Probable transcriptional regulator (PA2417), Pseudomonas aeruginosa

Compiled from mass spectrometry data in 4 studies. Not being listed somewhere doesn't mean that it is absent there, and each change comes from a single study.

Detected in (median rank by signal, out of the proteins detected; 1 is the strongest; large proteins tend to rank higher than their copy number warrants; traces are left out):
* cultured cells: #1800 of 3800 (4 studies, 440 to 2500)

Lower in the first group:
* oxaborole-resistant mutant 10 vs wild type — Pseudomonas aeruginosa cultured in LB medium to early stationary phase — 1.5x (n=4)
* oxaborole-resistant mutant 11 vs wild type — Pseudomonas aeruginosa cultured in LB medium to early stationary phase — 1.7x (n=4)